60S ribosomal protein L13 (A0A0D9S9I8), Chlorocebus sabaeus

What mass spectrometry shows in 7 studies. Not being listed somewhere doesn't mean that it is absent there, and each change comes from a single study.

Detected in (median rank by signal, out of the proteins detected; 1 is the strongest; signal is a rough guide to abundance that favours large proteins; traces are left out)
COS-7 cells [#29 of 7900 (1 study)]
Vero E6 cells (Chlorocebus sabaeus with Severe acute respiratory syndrome coronavirus 2) [#280 of 2900 (6 studies, 130 to 580)]
Vero E6 cells [#420 of 5100 (2 studies, 240 to 590)]